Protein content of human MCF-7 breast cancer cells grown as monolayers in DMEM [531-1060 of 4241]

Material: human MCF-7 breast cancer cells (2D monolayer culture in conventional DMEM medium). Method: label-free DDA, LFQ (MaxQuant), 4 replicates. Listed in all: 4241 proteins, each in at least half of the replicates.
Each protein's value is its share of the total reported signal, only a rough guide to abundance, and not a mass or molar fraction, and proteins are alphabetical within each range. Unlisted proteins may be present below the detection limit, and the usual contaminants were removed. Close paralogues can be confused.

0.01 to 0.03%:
* ATP-binding cassette sub-family E member 1 (ABCE1)
* ATP-binding cassette sub-family F member 1 (ABCF1)
* sn-1-specific diacylglycerol lipase ABHD11 (ABHD11)
* Putative protein-lysine deacylase ABHD14B (ABHD14B)
* Costars family protein ABRACL (ABRACL)
* 3-ketoacyl-CoA thiolase, peroxisomal (ACAA1)
* Acetyl-CoA carboxylase 1 (ACACA)
* Acetyl-CoA acetyltransferase, mitochondrial (ACAT1)
* Acetyl-CoA acetyltransferase, cytosolic (ACAT2)
* Low molecular weight phosphotyrosine protein phosphatase (ACP1)
* Alpha-centractin (ACTR1A)
* Actin-related protein 3 (ACTR3)
* Adenosine kinase (ADK)
* Activator of 90 kDa heat shock protein ATPase homolog 1 (AHSA1)
* Apoptosis-inducing factor 1, mitochondrial (AIFM1)
* Aminoacyl tRNA synthase complex-interacting multifunctional protein 1 (AIMP1)
* Aminoacyl tRNA synthase complex-interacting multifunctional protein 2 (AIMP2)
* AH receptor-interacting protein (AIP)
* Adenylate kinase isoenzyme 1 (AK1)
* Adenylate kinase 2, mitochondrial (AK2)
* Aflatoxin B1 aldehyde reductase member 2 (AKR7A2)
* CD166 antigen (ALCAM)
* Delta-1-pyrroline-5-carboxylate dehydrogenase, mitochondrial (ALDH4A1)
* Methylmalonate-semialdehyde/malonate-semialdehyde dehydrogenase [acylating], mitochondrial (ALDH6A1)
* 4-trimethylaminobutyraldehyde dehydrogenase (ALDH9A1)
* Annexin A7 (ANXA7)
* AP-1 complex subunit beta-1 (AP1B1)
* AP-2 complex subunit alpha-1 (AP2A1)
* AP-2 complex subunit beta (AP2B1)
* Coatomer subunit delta (ARCN1)
* ADP-ribosylation factor 4 (ARF4)
* ADP-ribosylation factor 6 (ARF6)
* ADP-ribosylation factor GTPase-activating protein 1 (ARFGAP1)
* Rho GTPase-activating protein 1 (ARHGAP1)
* PRA1 family protein 3 (ARL6IP5)
* ADP-ribosylation factor-like protein 8B (ARL8B)
* Actin-related protein 2/3 complex subunit 1B (ARPC1B)
* Actin-related protein 2/3 complex subunit 2 (ARPC2)
* Actin-related protein 2/3 complex subunit 4 (Arpc4)
* Actin-related protein 2/3 complex subunit 5 (ARPC5)
* cAMP-regulated phosphoprotein 19 (ARPP19)
* Beta-arrestin-1 (ARRB1)
* Argininosuccinate synthase (ASS1)
* Atlastin-3 (ATL3)
* Sodium/potassium-transporting ATPase subunit beta-1 (ATP1B1)
* Sodium/potassium-transporting ATPase subunit beta-3 (ATP1B3)
* Sarcoplasmic/endoplasmic reticulum calcium ATPase 2 (ATP2A2)
* ATP synthase F(1) complex subunit delta, mitochondrial (ATP5F1D)
* ATP synthase F(0) complex subunit e, mitochondrial (ATP5ME)
* ATP synthase F(0) complex subunit f, mitochondrial (ATP5MF)
* ATP synthase F(0) complex subunit g, mitochondrial (ATP5MG)
* ATP synthase F(0) complex subunit k, mitochondrial (ATP5MK)
* ATP synthase peripheral stalk subunit b, mitochondrial (ATP5PB)
* V-type proton ATPase subunit C 1 (ATP6V1C1)
* ATR-interacting protein (ATRIP)
* Large proline-rich protein BAG6 (BAG6)
* Bcl-2-associated transcription factor 1 (BCLAF1)
* Biliverdin reductase A (BLVRA)
* 3'(2'),5'-bisphosphate nucleotidase 1 (BPNT1)
* Transcription factor BTF3 (BTF3)
* Transcription factor BTF3 homolog 4 (BTF3L4)
* Mitotic checkpoint protein BUB3 (BUB3)
* eIF5-mimic protein 2 (BZW1)
* Calpain small subunit 1 (CAPNS1)
* F-actin-capping protein subunit alpha-2 (CAPZA2)
* Calcium-regulated heat-stable protein 1 (CARHSP1)
* Carbonyl reductase [NADPH] 3 (CBR3)
* Cystathionine beta-synthase (CBS)
* Chromobox protein homolog 5 (CBX5)
* Cell cycle and apoptosis regulator protein 2 (CCAR2)
* PAT complex subunit CCDC47 (CCDC47)
* Leukocyte surface antigen CD47 (CD47)
* Cadherin-1 (CDH1)
* Cyclin-dependent kinase 1 (CDK1)
* Chromodomain-helicase-DNA-binding protein 4 (CHD4)
* Cold-inducible RNA-binding protein (CIRBP)
* Claudin-3 (CLDN3)
* Clathrin light chain A (CLTA)
* Clathrin light chain B (CLTB)
* Clusterin (CLU)
* Carboxymethylenebutenolidase homolog (CMBL)
* UMP-CMP kinase (CMPK1)
* CCHC-type zinc finger nucleic acid binding protein (Cnbp)
* Cytosolic non-specific dipeptidase (CNDP2)
* Protein canopy homolog 2 (CNPY2)
* COMM domain-containing protein 9 (COMMD9)
* Coatomer subunit alpha (COPA)
* Coatomer subunit beta (COPB1)
* Coatomer subunit beta' (COPB2)
* Coatomer subunit epsilon (COPE)
* Cytochrome c oxidase subunit 7A2, mitochondrial (COX7A2)
* Cleavage and polyadenylation specificity factor subunit 2 (CPSF2)
* Cleavage and polyadenylation specificity factor subunit 6 (CPSF6)
* Carnitine O-palmitoyltransferase 1, liver isoform (CPT1A)
* Cold shock domain-containing protein E1 (CSDE1)
* Casein kinase I isoform alpha (CSNK1A1/CSNK1A1L)
* Casein kinase II subunit beta (CSNK2B)
* Catenin delta-1 (CTNND1)
* Protein CutA (CUTA)
* Cytochrome b5 (CYB5A)
* NADH-cytochrome b5 reductase 1 (CYB5R1)
* NADH-cytochrome b5 reductase 3 (CYB5R3)
* DAZ-associated protein 1 (DAZAP1)
* Drebrin (DBN1)
* dCTP pyrophosphatase 1 (DCTPP1)
* Dolichyl-diphosphooligosaccharide--protein glycosyltransferase 48 kDa subunit (DDOST)
* ATP-dependent RNA helicase DDX1 (DDX1)
* Nucleolar RNA helicase 2 (DDX21)
* Probable ATP-dependent RNA helicase DDX23 (DDX23)
* ATP-dependent RNA helicase DDX39A (DDX39A)
* ATP-dependent RNA helicase DDX3X (DDX3X/DDX3Y)
* Probable ATP-dependent RNA helicase DDX6 (DDX6)
* 2,4-dienoyl-CoA reductase [(3E)-enoyl-CoA-producing], mitochondrial (DECR1)
* Protein DEK (DEK)
* Derlin-1 (DERL1)
* Delta(24)-sterol reductase (DHCR24)
* 7-dehydrocholesterol reductase (DHCR7)
* ATP-dependent RNA helicase DHX15 (DHX15)
* Pre-mRNA-splicing factor ATP-dependent RNA helicase DHX16 (DHX16)
* Protein diaphanous homolog 1 (DIAPH1)
* H/ACA ribonucleoprotein complex subunit DKC1 (DKC1)
* Dihydrolipoyllysine-residue succinyltransferase component of 2-oxoglutarate dehydrogenase complex, mitochondrial (DLST)
* DnaJ homolog subfamily A member 2 (DNAJA2)
* DnaJ homolog subfamily B member 11 (DNAJB11)
* Dynamin-2 (DNM2)
* Dipeptidyl peptidase 3 (DPP3)
* Dihydropyrimidinase-related protein 2 (DPYSL2)
* Deoxyuridine 5'-triphosphate nucleotidohydrolase, mitochondrial (DUT)
* Cytoplasmic dynein 1 heavy chain 1 (DYNC1H1)
* Dynein light chain roadblock-type 1 (DYNLRB1)
* 3-beta-hydroxysteroid-Delta(8),Delta(7)-isomerase (EBP)
* Enoyl-CoA delta isomerase 1, mitochondrial (ECI1)
* Enhancer of mRNA-decapping protein 4 (EDC4)
* Endothelial differentiation-related factor 1 (EDF1)
* 116 kDa U5 small nuclear ribonucleoprotein component (EFTUD2)
* Eukaryotic translation initiation factor 1 (EIF1)
* Eukaryotic translation initiation factor 1A, X-chromosomal (EIF1AX/EIF1AY)
* Eukaryotic translation initiation factor 2 subunit 1 (EIF2S1)
* Eukaryotic translation initiation factor 2 subunit 2 (EIF2S2)
* Eukaryotic translation initiation factor 2 subunit 3 (EIF2S3/EIF2S3B)
* Eukaryotic translation initiation factor 3 subunit A (EIF3A)
* Eukaryotic translation initiation factor 3 subunit B (EIF3B)
* Eukaryotic translation initiation factor 3 subunit C (EIF3C/EIF3CL)
* Eukaryotic translation initiation factor 3 subunit D (EIF3D)
* Eukaryotic translation initiation factor 3 subunit E (EIF3E)
* Eukaryotic translation initiation factor 3 subunit F (EIF3F)
* Eukaryotic translation initiation factor 3 subunit G (EIF3G)
* Eukaryotic translation initiation factor 3 subunit H (EIF3H)
* Eukaryotic translation initiation factor 3 subunit I (EIF3I)
* Eukaryotic translation initiation factor 3 subunit K (EIF3K)
* Eukaryotic translation initiation factor 3 subunit L (EIF3L)
* Eukaryotic translation initiation factor 3 subunit M (EIF3M)
* Eukaryotic translation initiation factor 4B (EIF4B)
* Eukaryotic translation initiation factor 4E (EIF4E)
* Eukaryotic translation initiation factor 4 gamma 1 (EIF4G1)
* Eukaryotic translation initiation factor 5B (EIF5B)
* Eukaryotic translation initiation factor 6 (EIF6)
* ELAV-like protein 1 (ELAVL1)
* Elongin-B (ELOB)
* Enolase-phosphatase E1 (ENOPH1)
* Transcription and mRNA export factor ENY2 (ENY2)
* Band 4.1-like protein 5 (EPB41L5)
* Bifunctional glutamate/proline--tRNA ligase (EPRS1)
* Epidermal growth factor receptor kinase substrate 8-like protein 2 (EPS8L2)
* Endoplasmic reticulum-Golgi intermediate compartment protein 1 (ERGIC1)
* Endoplasmic reticulum resident protein 44 (ERP44)
* Extended synaptotagmin-1 (ESYT1)
* Eukaryotic peptide chain release factor subunit 1 (ETF1)
* RNA-binding protein EWS (EWSR1)
* Fatty acid-binding protein 5 (FABP5)
* FAS-associated factor 2 (FAF2)
* Oxaloacetate tautomerase FAHD1, mitochondrial (FAHD1)
* rRNA 2'-O-methyltransferase fibrillarin (FBL)
* Flap endonuclease 1 (FEN1)
* Fumarate hydratase, mitochondrial (FH)
* Peptidyl-prolyl cis-trans isomerase FKBP2 (Fkbp2)
* Far upstream element-binding protein 1 (FUBP1)
* Glycine--tRNA ligase (GARS1)
* Trifunctional purine biosynthetic protein adenosine-3 (GART)
* Glycine cleavage system H protein, mitochondrial (GCSH)
* Rab GDP dissociation inhibitor alpha (GDI1)
* Glutamine--fructose-6-phosphate aminotransferase [isomerizing] 1 (GFPT1)
* Gamma-glutamylcyclotransferase (GGCT)
* Golgi apparatus protein 1 (GLG1)
* Glyoxalase domain-containing protein 4 (GLOD4)
* Glutaredoxin-3 (GLRX3)
* GMP synthase [glutamine-hydrolyzing] (GMPS)
* Guanine nucleotide-binding protein G(i) subunit alpha-2 (GNAI2)
* Guanine nucleotide-binding protein G(i) subunit alpha-3 (GNAI3)
* Guanine nucleotide-binding protein G(s) subunit alpha isoforms short (GNAS)
* Guanine nucleotide-binding protein G(I)/G(S)/G(T) subunit beta-1 (GNB1)
* Golgi reassembly-stacking protein 2 (GORASP2)
* Aspartate aminotransferase, cytoplasmic (GOT1)
* Glycerol-3-phosphate dehydrogenase, mitochondrial (GPD2)
* Growth factor receptor-bound protein 2 (GRB2)
* GrpE protein homolog 1, mitochondrial (GRPEL1)
* Eukaryotic peptide chain release factor GTP-binding subunit ERF3A (GSPT1)
* Glutathione synthetase (GSS)
* Glutathione S-transferase kappa 1 (GSTK1)
* Glutathione S-transferase omega-1 (GSTO1)
* Maleylacetoacetate isomerase (GSTZ1)
* General transcription factor II-I (GTF2I)
* Glycogenin-1 (GYG1)
* Histone H1.0 (H1-0)
* Histone H1.2 (H1-2)
* Histone H1.3 (H1-3)
* Very-long-chain (3R)-3-hydroxyacyl-CoA dehydratase 2 (HACD2)
* Trifunctional enzyme subunit beta, mitochondrial (HADHB)
* Histone deacetylase 1 (HDAC1)
* Histone deacetylase 2 (HDAC2)
* Heme-binding protein 1 (HEBP1)
* Hexokinase-1 (HK1)
* Signal peptide peptidase (HM13)
* Non-histone chromosomal protein HMG-14 (HMGN1)
* Heme oxygenase 2 (HMOX2)
* Heterogeneous nuclear ribonucleoprotein D-like (HNRNPDL)
* Heterochromatin protein 1-binding protein 3 (HP1BP3)
* Hypoxanthine-guanine phosphoribosyltransferase (HPRT1)
* 3-hydroxyacyl-CoA dehydrogenase type-2 (HSD17B10)
* Heat shock protein 105 kDa (HSPH1)
* Hypoxia up-regulated protein 1 (HYOU1)
* Isoleucine--tRNA ligase, cytoplasmic (IARS1)
* Isocitrate dehydrogenase [NAD] subunit alpha, mitochondrial (IDH3A)
* Isopentenyl-diphosphate Delta-isomerase 1 (IDI1)
* Ras GTPase-activating-like protein IQGAP1 (IQGAP1)
* Probable E3 ubiquitin-protein ligase IRF2BPL (IRF2BPL)
* Jupiter microtubule associated homolog 1 (JPT1)
* Jupiter microtubule associated homolog 2 (JPT2)
* Junction plakoglobin (JUP)
* Far upstream element-binding protein 2 (KHSRP)
* Importin subunit alpha-5 (KPNA1)
* Kinectin (KTN1)
* Kynureninase (KYNU)
* Lysosome-associated membrane glycoprotein 1 (LAMP1)
* Lysosome-associated membrane glycoprotein 2 (LAMP2)
* Ragulator complex protein LAMTOR5 (LAMTOR5)
* Leucine--tRNA ligase, cytoplasmic (LARS1)
* LIM and SH3 domain protein 1 (LASP1)
* Plastin-2 (LCP1)
* Protein ERGIC-53 (LMAN1)
* Vesicular integral-membrane protein VIP36 (LMAN2)
* Lamin-B2 (LMNB2)
* Leucine-rich PPR motif-containing protein, mitochondrial (LRPPRC)
* Leucine-rich repeat flightless-interacting protein 2 (LRRFIP2)
* U6 snRNA-associated Sm-like protein LSm2 (LSM2)
* U6 snRNA-associated Sm-like protein LSm3 (LSM3)
* U6 snRNA-associated Sm-like protein LSm4 (LSM4)
* U6 snRNA-associated Sm-like protein LSm8 (LSM8)
* Leukotriene A-4 hydrolase (LTA4H)
* Putative RNA-binding protein Luc7-like 2 (LUC7L2)
* Latexin (LXN)
* ADP-ribose glycohydrolase MACROD1 (MACROD1)
* Protein mago nashi homolog (MAGOH)
* Dual specificity mitogen-activated protein kinase kinase 1 (MAP2K1)
* Microtubule-associated protein 4 (MAP4)
* Mitogen-activated protein kinase 1 (MAPK1)
* Microtubule-associated protein RP/EB family member 1 (MAPRE1)
* Myoglobin (MB)
* Methylcrotonoyl-CoA carboxylase beta chain, mitochondrial (MCCC2)
* DNA replication licensing factor MCM2 (MCM2)
* DNA replication licensing factor MCM4 (MCM4)
* DNA replication licensing factor MCM5 (MCM5)
* DNA replication licensing factor MCM6 (MCM6)
* DNA replication licensing factor MCM7 (MCM7)
* Malignant T-cell-amplified sequence 1 (MCTS1/MCTS2)
* Mediator of RNA polymerase II transcription subunit 12 (MED12)
* LRP chaperone MESD (MESD)
* Methylated-DNA--protein-cysteine methyltransferase (MGMT)
* Glutathione S-transferase 3, mitochondrial (MGST3)
* Malonyl-CoA decarboxylase, mitochondrial (MLYCD)
* Large ribosomal subunit protein uL11m (MRPL11)
* Large ribosomal subunit protein bL12m (MRPL12)
* Large ribosomal subunit protein mL37 (MRPL37)
* ATP synthase F(0) complex subunit a (MT-ATP6)
* Cytochrome c oxidase subunit 2 (MT-CO2)
* Mucin-1 (MUC1)
* Diphosphomevalonate decarboxylase (MVD)
* Myb-binding protein 1A (MYBBP1A)
* Myeloid-derived growth factor (MYDGF)
* Myosin-14 (MYH14)
* Myosin regulatory light chain 12A (MYL12A/MYL12B/MYL9)
* Unconventional myosin-Ic (MYO1C)
* Myoferlin (MYOF)
* Nucleosome assembly protein 1-like 4 (NAP1L4)
* Alpha-soluble NSF attachment protein (NAPA)
* Nuclear autoantigenic sperm protein (NASP)
* NAD(P)H-hydrate epimerase (NAXE)
* NADH dehydrogenase [ubiquinone] 1 alpha subcomplex subunit 13 (NDUFA13)
* Cytochrome c oxidase subunit NDUFA4 (NDUFA4)
* NADH dehydrogenase [ubiquinone] 1 alpha subcomplex subunit 8 (NDUFA8)
* Acyl carrier protein, mitochondrial (NDUFAB1)
* NADH dehydrogenase [ubiquinone] 1 beta subcomplex subunit 10 (NDUFB10)
* NADH dehydrogenase [ubiquinone] iron-sulfur protein 3, mitochondrial (NDUFS3)
* NADH dehydrogenase [ubiquinone] iron-sulfur protein 4, mitochondrial (NDUFS4)
* Ubiquitin-like protein NEDD8 (NEDD8)
* Protein NipSnap homolog 1 (NIPSNAP1)
* Nucleolar protein 56 (NOP56)
* Nucleolar protein 58 (NOP58)
* Nucleoplasmin-3 (NPM3)
* Vesicle-fusing ATPase (NSF)
* NSFL1 cofactor p47 (NSFL1C)
* 28S rRNA (cytosine-C(5))-methyltransferase (NSUN5)
* Cleavage and polyadenylation specificity factor subunit 5 (NUDT21)
* ADP-sugar pyrophosphatase (NUDT5)
* Nuclear mitotic apparatus protein 1 (NUMA1)
* Obg-like ATPase 1 (OLA1)
* Polyadenylate-binding protein 2 (PABPN1)
* Platelet-activating factor acetylhydrolase IB subunit alpha2 (PAFAH1B2)
* Poly [ADP-ribose] polymerase 1 (PARP1)
* Pterin-4-alpha-carbinolamine dehydratase (Pcbd1)
* Protein-L-isoaspartate(D-aspartate) O-methyltransferase (PCMT1)
* Choline-phosphate cytidylyltransferase A (PCYT1A)
* 28 kDa heat- and acid-stable phosphoprotein (PDAP1)
* Programmed cell death 6-interacting protein (PDCD6IP)
* Prefoldin subunit 1 (PFDN1)
* Prefoldin subunit 2 (PFDN2)
* Prefoldin subunit 4 (PFDN4)
* Prefoldin subunit 5 (PFDN5)
* Prefoldin subunit 6 (PFDN6)
* ATP-dependent 6-phosphofructokinase, platelet type (PFKP)
* Profilin-2 (PFN2)
* Membrane-associated progesterone receptor component 1 (PGRMC1)
* 14 kDa phosphohistidine phosphatase (PHPT1)
* Phosphatidylinositol 4,5-bisphosphate 3-kinase catalytic subunit beta isoform (PIK3CB)
* Phosphatidylinositol transfer protein beta isoform (PITPNB)
* Perilipin-3 (PLIN3)
* Plastin-3 (PLS3)
* Purine nucleoside phosphorylase (PNP)
* NADPH--cytochrome P450 reductase (POR)
* Inorganic pyrophosphatase 2, mitochondrial (PPA2)
* Protein phosphatase 1G (PPM1G)
* Serine/threonine-protein phosphatase PP1-beta catalytic subunit (PPP1CB)
* Protein phosphatase 1 regulatory subunit 14B (PPP1R14B)
* Protein phosphatase inhibitor 2 (PPP1R2/PPP1R2B)
* Protein phosphatase 1 regulatory subunit 7 (PPP1R7)
* Phosphatidylinositol 3,4,5-trisphosphate-dependent Rac exchanger 1 protein (PREX1)
* Protein kinase C iota type (PRKCI)
* DNA-dependent protein kinase catalytic subunit (PRKDC)
* Peroxiredoxin-like 2A (PRXL2A)
* Prosaposin (PSAP)
* Proteasome subunit alpha type-3 (PSMA3)
* Proteasome subunit alpha type-4 (PSMA4)
* Proteasome subunit alpha type-7 (PSMA7)
* Proteasome subunit beta type-1 (PSMB1)
* Proteasome subunit beta type-2 (PSMB2)
* Proteasome subunit beta type-3 (PSMB3)
* Proteasome subunit beta type-4 (PSMB4)
* Proteasome subunit beta type-5 (PSMB5)
* Proteasome subunit beta type-6 (PSMB6)
* Proteasome subunit beta type-7 (PSMB7)
* 26S proteasome regulatory subunit 4 (PSMC1)
* 26S proteasome regulatory subunit 7 (PSMC2)
* 26S proteasome regulatory subunit 6A (PSMC3)
* 26S proteasome regulatory subunit 6B (PSMC4)
* 26S proteasome regulatory subunit 8 (PSMC5)
* 26S proteasome regulatory subunit 10B (PSMC6)
* 26S proteasome non-ATPase regulatory subunit 12 (PSMD12)
* 26S proteasome non-ATPase regulatory subunit 13 (PSMD13)
* 26S proteasome non-ATPase regulatory subunit 2 (PSMD2)
* 26S proteasome non-ATPase regulatory subunit 3 (PSMD3)
* 26S proteasome non-ATPase regulatory subunit 4 (PSMD4)
* 26S proteasome non-ATPase regulatory subunit 6 (PSMD6)
* Proteasome activator complex subunit 2 (PSME2)
* Proteasome activator complex subunit 3 (PSME3)
* Paraspeckle component 1 (PSPC1)
* Serine/threonine-protein phosphatase 2A activator (PTPA)
* Poly(U)-binding-splicing factor PUF60 (PUF60)
* Transcriptional activator protein Pur-alpha (PURA)
* Pyrroline-5-carboxylate reductase 1, mitochondrial (PYCR1)
* Glycogen phosphorylase, brain form (PYGB)
* Ras-related protein Rab-10 (RAB10)
* Ras-related protein Rab-13 (RAB13)
* Ras-related protein Rab-18 (RAB18)
* Ras-related protein Rab-1A (RAB1A)
* Ras-related protein Rab-21 (RAB21)
* Ras-related protein Rab-2A (RAB2A)
* Ras-related protein Rab-3D (RAB3D)
* Ras-related protein Rab-5C (RAB5C)
* Ras-related protein Rab-8A (RAB8A)
* Ras-related C3 botulinum toxin substrate 1 (Rac1)
* UV excision repair protein RAD23 homolog B (RAD23B)
* Ras-related protein Ral-A (RALA)
* RNA-binding protein Raly (RALY)
* Arginine--tRNA ligase, cytoplasmic (RARS1)
* RNA-binding protein 14 (RBM14)
* RNA-binding protein 3 (RBM3)
* RNA-binding protein 8A (RBM8A)
* Regulator of chromosome condensation (RCC1)
* Protein RCC2 (RCC2)
* Transforming protein RhoA (RHOA)
* Aminopeptidase B (RNPEP)
* RNA-binding protein RO60 (RO60)
* Replication protein A 32 kDa subunit (RPA2)
* Replication protein A 14 kDa subunit (RPA3)
* Ribosomal protein S6 kinase beta-1 (RPS6KB1)
* Ribosome-binding protein 1 (RRBP1)
* Ribosomal L1 domain-containing protein 1 (RSL1D1)
* RNA-splicing ligase RtcB homolog (RTCB)
* Reticulon-4 (RTN4)
* RNA transcription, translation and transport factor protein (RTRAF)
* RuvB-like 2 (RUVBL2)
* Protein S100-A14 (S100A14)
* Scaffold attachment factor B1 (SAFB)
* Sorting and assembly machinery component 50 homolog (SAMM50)
* Small COPII coat GTPase SAR1A (SAR1A)
* SAP domain-containing ribonucleoprotein (SARNP)
* Secretory carrier-associated membrane protein 3 (SCAMP3)
* Sterol carrier protein 2 (SCP2)
* Succinate dehydrogenase [ubiquinone] flavoprotein subunit, mitochondrial (SDHA)
* Protein SEC13 homolog (SEC13)
* Protein transport protein Sec23B (SEC23B)
* Septin-2 (SEPTIN2)
* Septin-7 (SEPTIN7)
* Septin-9 (SEPTIN9)
* Splicing factor 1 (SF1)
* Splicing factor 3A subunit 1 (SF3A1)
* Splicing factor 3A subunit 2 (SF3A2)
* Splicing factor 3A subunit 3 (SF3A3)
* Splicing factor 3B subunit 1 (SF3B1)
* Splicing factor 3B subunit 2 (SF3B2)
* Splicing factor 3B subunit 3 (SF3B3)
* Splicing factor 3B subunit 4 (SF3B4)
* Splicing factor 3B subunit 5 (SF3B5)
* SH3 domain-binding glutamic acid-rich-like protein 3 (SH3BGRL3)
* Serine hydroxymethyltransferase, mitochondrial (SHMT2)
* S-phase kinase-associated protein 1 (SKP1)
* Mitochondrial 2-oxoglutarate/malate carrier protein (SLC25A11)
* Electrogenic aspartate/glutamate antiporter SLC25A13, mitochondrial (SLC25A13)
* Mitochondrial carnitine/acylcarnitine carrier protein (SLC25A20)
* Mitochondrial adenyl nucleotide antiporter SLC25A24 (SLC25A24)
* ADP/ATP translocase 3 (SLC25A6)
* Choline transporter-like protein 2 (SLC44A2)
* SRA stem-loop-interacting RNA-binding protein, mitochondrial (SLIRP)
* Small acidic protein (SMAP)
* SWI/SNF complex subunit SMARCC2 (SMARCC2)
* Structural maintenance of chromosomes protein 1A (SMC1A)
* Spermine synthase (SMS)
* Staphylococcal nuclease domain-containing protein 1 (SND1)
* U5 small nuclear ribonucleoprotein 200 kDa helicase (SNRNP200)
* U1 small nuclear ribonucleoprotein C (snrpc)
* Small nuclear ribonucleoprotein F (SNRPF)
* NHP2-like protein 1 (SNU13)
* Sorbitol dehydrogenase (SORD)
* Signal peptidase complex subunit 1 (SPCS1)
* Signal peptidase complex subunit 2 (SPCS2)
* Sepiapterin reductase (SPR)
* Spectrin alpha chain, non-erythrocytic 1 (SPTAN1)
* Spermidine synthase (SRM)
* Signal recognition particle 14 kDa protein (SRP14)
* Signal recognition particle subunit SRP54 (SRP54)
* Signal recognition particle subunit SRP72 (SRP72)
* Serine/arginine-rich splicing factor 9 (SRSF9)
* Translocon-associated protein subunit alpha (SSR1)
* Translocon-associated protein subunit delta (SSR4)
* FACT complex subunit SSRP1 (SSRP1)
* Signal transducer and activator of transcription 2 (STAT2)
* Stomatin-like protein 2, mitochondrial (STOML2)
* E3 ubiquitin-protein ligase CHIP (STUB1)
* Succinate--CoA ligase [ADP/GDP-forming] subunit alpha, mitochondrial (SUCLG1)
* Succinate--CoA ligase [GDP-forming] subunit beta, mitochondrial (SUCLG2)
* Sulfotransferase 2B1 (SULT2B1)
* Small ubiquitin-related modifier 1 (Sumo1)
* FACT complex subunit SPT16 (SUPT16H)
* Surfeit locus protein 4 (SURF4)
* Synaptogyrin-2 (SYNGR2)
* Synaptophysin-like protein 1 (SYPL1)
* Tumor-associated calcium signal transducer 2 (TACSTD2)
* TATA-binding protein-associated factor 2N (TAF15)
* TAR DNA-binding protein 43 (TARDBP)
* Threonine--tRNA ligase 1, cytoplasmic (TARS1)
* Tax1-binding protein 3 (TAX1BP3)
* TBC1 domain family member 9B (TBC1D9B)
* Tubulin-specific chaperone A (TBCA)
* Tubulin-folding cofactor B (TBCB)
* Very-long-chain enoyl-CoA reductase (TECR)
* Protein TFG (TFG)
* Transferrin receptor protein 1 (TFRC)
* Protein THEM6 (THEM6)
* Triokinase/FMN cyclase (TKFC)
* Transmembrane 9 superfamily member 2 (TM9SF2)
* Transmembrane 9 superfamily member 3 (TM9SF3)
* Calcium load-activated calcium channel (Tmco1)
* Transmembrane emp24 domain-containing protein 7 (TMED7)
* Transmembrane emp24 domain-containing protein 9 (TMED9)
* Voltage-gated monoatomic cation channel TMEM109 (TMEM109)
* Transmembrane protein 14C (TMEM14C)
* Transmembrane protein 43 (TMEM43)
* Tropomodulin-3 (TMOD3)
* Thioredoxin-related transmembrane protein 1 (TMX1)
* Mitochondrial import receptor subunit TOM22 homolog (TOMM22)
* Mitochondrial import receptor subunit TOM40 homolog (TOMM40)
* DNA topoisomerase 1 (TOP1)
* Tumor protein D52 (TPD52)
* Tumor protein D54 (TPD52L2)
* Transformer-2 protein homolog beta (TRA2B)
* Heat shock protein 75 kDa, mitochondrial (TRAP1)
* Thyroid receptor-interacting protein 6 (TRIP6)
* Telomerase RNA component interacting RNase (TRIR)
* Elongation factor Ts, mitochondrial (TSFM)
* Translin (TSN)
* Translocator protein (TSPO)
* Thiosulfate:glutathione sulfurtransferase (TSTD1)
* Gamma-tubulin complex component 2 (TUBGCP2)
* Twinfilin-1 (TWF1)
* Gamma-taxilin (TXLNG)
* Thioredoxin domain-containing protein 5 (TXNDC5)
* Splicing factor U2AF 35 kDa subunit (U2AF1)
* SUMO-conjugating enzyme UBC9 (Ube2i)
* Ubiquitin-conjugating enzyme E2 K (UBE2K)
* NEDD8-conjugating enzyme Ubc12 (UBE2M)
* Ubiquitin-fold modifier-conjugating enzyme 1 (UFC1)
* Ubiquitin-fold modifier 1 (UFM1)
* Cytochrome b-c1 complex subunit 7 (UQCRB)
* Cytochrome b-c1 complex subunit Rieske, mitochondrial (UQCRFS1/UQCRFS1P1)
* Ubiquitin carboxyl-terminal hydrolase 14 (USP14)
* Ubiquitin carboxyl-terminal hydrolase 5 (USP5)
* Vesicle-associated membrane protein-associated protein B/C (VAPB)
* Valine--tRNA ligase (VARS1)
* Vasodilator-stimulated phosphoprotein (VASP)
* Synaptic vesicle membrane protein VAT-1 homolog (VAT1)
* Prefoldin subunit 3 (VBP1)
* Non-selective voltage-gated ion channel VDAC3 (VDAC3)
* Vacuole membrane protein 1 (VMP1)
* Vacuolar protein sorting-associated protein 26A (VPS26A)
* Vacuolar protein sorting-associated protein 35 (VPS35)
* Vacuolar protein sorting-associated protein 4B (VPS4B)
* Tryptophan--tRNA ligase, cytoplasmic (WARS1)
* Protein Wiz (WIZ)
* Pre-mRNA-splicing factor SYF1 (XAB2)
* Exportin-5 (XPO5)